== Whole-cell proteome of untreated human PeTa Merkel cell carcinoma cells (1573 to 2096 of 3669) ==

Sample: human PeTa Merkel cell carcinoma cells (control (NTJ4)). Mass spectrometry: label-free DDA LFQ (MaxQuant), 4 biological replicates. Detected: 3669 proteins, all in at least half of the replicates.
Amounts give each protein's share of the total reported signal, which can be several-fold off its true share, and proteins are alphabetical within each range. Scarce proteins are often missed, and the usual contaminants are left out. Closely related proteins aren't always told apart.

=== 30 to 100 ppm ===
AAAS; AAMP; AARS2; ABCD3; ABHD14B; ABHD16A; ACACA; ACBD3; ACOX1; ACSF3; ADD1; ADI1; ADSL; AGAP3; AGPS; AIP; AK4; AKT1; ANKFY1; AP3M1; APOE; APPL1; ARF4.
ARF6; ARFGAP2; ARFGEF1; ARHGAP35; ARL1; ASH2L; ATG3; ATL1; ATL3; ATOX1; ATP1A3; ATP2B4; ATP6V1C1; ATP6V1E1; B3GAT3; BACC1; BAZ1A; BCS1L; BID; BLVRB; BOP1; BPHL; BRD2.
BRIX1; BRK1; BROX; BTAF1; BUD31; BZW1; BZW2; CACNA2D1; CADM1; CADPS; CARM1; CASZ1; CC2D1A; CCDC51; CDC40; CDK5; CDK9; CDKN2A; CDKN2AIP; CEBPZ; CELF1; CELF2; CEP170.
CFDP1; CHD3; CHD7; CHID1; CHMP5; CHORDC1; CISD2; CLNS1A; CLPB; CLPP; CLPTM1L; CNN3; COASY; COMMD9; COMT; COPS5; COPS6; COPS7B; COPS8; COQ5; CPNE2; CRIP2; CRK.
CSNK1A1/CSNK1A1L; CSRP1; CTCF; CTPS2; CUL4A; CZIB; DAD1; DAP3; DARS2; DBR1; DBT; DCK; DCUN1D5; DDAH1; DDX27; DECR1; DENR; DHCR7; DHRS7; DHX16; DHX36; DIAPH1; DIDO1.
DNAJA3; DNAJC13; DNAJC9; DNASE2; DNMT3A; DNPH1; DPF2; DR1; DRAP1; DYNC1LI2; EDIL3; EEFSEC; EFHD2; EFL1; EHD1/EHD3; EIF2B2; EIF3H; EIF3K; EIF4B; EMC3; EMC7; EMC8; EML2.
ENAH; ENY2; EPS15; EPS15L1; ERC1; ERI3; ERMP1; EXD2; EXOSC2; EXOSC3; EXOSC4; EXOSC5; EXOSC6; EXOSC7; EXOSC9; F11R; FAM120A; FANCI; FLAD1; FLOT1; FLOT2; FLYWCH2; FMR1.
FRG1; FUT8; FYN; GAPVD1; GCSH; GDAP1; GEMIN5; GFUS; GGCT; GK/GK3; GLMN; GLS; GNAQ; GOLGA2; GOLGA5; GOLGB1; GOLT1B; GORASP2; GRSF1; GRWD1; GSK3A; GSR; GSTM3.
GSTZ1; GTF3C2; GTF3C4; GUK1; HDAC1; HDDC2; HDHD2; HEATR1; HEBP1; HELLS; HEXA; HEXIM1; HLA-C; HMG20A; HMOX2; HOOK1; HSD17B4; HSDL2; HSPBP1; HTRA2; IAH1; IDI1; IGFBPL1.
IK; INF2; INTS1; IPO4; IPO9; IRGQ; ISOC1; ISYNA1; IWS1; KHDRBS3; KIF2C; KLC2; KLC4; KPNA3; LARP4B; LASP1; LEMD2; LEO1; LMF2; LNPK; LRPAP1; LRRC14; LSM2.
LTN1; LYPLA1; LYPLA2; LZIC; M6PR; MAD1L1; MAGT1; MAP2; MAP2K1; MAP4K4/MINK1; MAP4K5; MAPT; MARCHF5; MARCKSL1; MAT2B; MAVS; MCCC2; MCMBP; MED24; METAP1; METAP2; MFGE8; MFN2.
MIA2; MKI67; MLEC; MMS19; MOB1A; MPC2; MPI; MRPL15; MRPL19; MRPL4; MRPS22; MRPS31; MRPS35; MRPS9; MSI2; MT-CO1; MTCH1; MTX2; MUC1; MVD; MYO1C; MYO1E; NAA25.
NAA50; NAPG; NCAPD2; NCAPH; NCOA5; NCSTN; NDRG2; NDUFA2; NDUFA4; NDUFA4L2; NDUFA7; NDUFB4; NDUFB5; NDUFS4; NDUFS6; NDUFS7; NEDD8; NEGR1; NELFA; NFIB; NIPBL; NIT2; NOSIP.
NPLOC4; NPTN; NRAS; NRDC; NSDHL; NTPCR; NUCB1; NUDT16L1; NUDT19; NUP107; NUP43; NUP58; NUP85; NXN; OAS3; OGT; OSBPL3; PAK1; PALM; PANK4; PAPOLA; PBDC1; PCIF1.
PCYOX1; PDCD10; PDCD11; PDE12; PDE6D; PDLIM3; PDPR; PES1; PFDN1; PGAM5; PGM2L1; PHF3; PHF5A; PIGT; PIGU; PIR; PITPNA; PLBD2; PLCB3; PLD3; PLOD1; PM20D2; PML.
PMPCA; PMPCB; PMVK; PNKP; POGZ; POLD3; POLE3; POLR1C; POLR2C; POLR2D; POLR2G; POLR2H; POP1; POTEE/POTEF/POTEI/…; POU4F3; PPIH; PPIL4; PPM1E; PPP1R10; PPP1R8; PPP2R5D; PPP6R3; PRC1.
PRCP; PREB; PSMD9; PSMF1; PSMG1; PTGES2; PTK2; PUM1; RAB1A; RAD23A; RALA; RALGAPB; RANBP9; RBM22; RBM42; RHEB; RHOG; RHOT1; RHOT2; RIOX1; RNASEH2C; RPE; RPL28.
RPL35A; RPS15; RRAGA/RRAGB; RRS1; RSRC2; RTCA; RWDD1; S100A1; SACM1L; SAFB2; SAP18; SBNO1; SCAF8; SCAMP3; SCCPDH; SCG5; SDF4; SDR39U1; SEC16A; SEC24B; SEC61A1; SEL1L; SEPTIN5.
SH3BGRL; SH3GL1; SH3GLB2; SHTN1; SKIC8; SKP1; SLC16A1; SLC25A10; SLC25A12; SLC25A22; SLC7A5; SMAD4; SMAP1; SMARCAD1; SMN1; SMNDC1; SNRPB2; SNX5; SNX6; SOD2; SPR; SREK1; SRPK1.
SRPRB; SRSF5; SRSF9; STARD10; STAT1; STEAP3; STK38; STT3B; STX1A; SUCLG2; SUMF2; SURF4; SYNE1; SYNJ2BP; SYTL2; TAF6; TAGLN3; TBC1D24; TBCC; TBCE; TBPL1; TEX10; TFCP2.
TFIP11; THOC1; THOC3; THOC5; THOC6; THYN1; TIAL1; TIMM8A; TIMM9; TJP2; TMA16; TMCO1; TMED7; TMED9; TMEM109; TMEM11; TMEM97; TMT1A; TOLLIP; TPM1; TPMT; TPPP3; TPRKB.
TPX2; TRAPPC3; TRIM25; TRIM33; TRIP4; TRRAP; TSFM; TUBGCP2; TWF2; TXLNA; TXNDC17; UBE2S; UBE3A; UBE4B; UBQLN2; UFD1; UFM1; UQCRQ; URI1; UROD; USP15; USP48; USP9X.
VAC14; VAPA; WDR12; WDR18; WDR77; WNK1; XPNPEP1; XRCC1; YKT6; YLPM1; YTHDF3; YY1; ZC3H11A; ZC3H15; ZC3H4; ZC3HAV1; ZCCHC8; ZMPSTE24.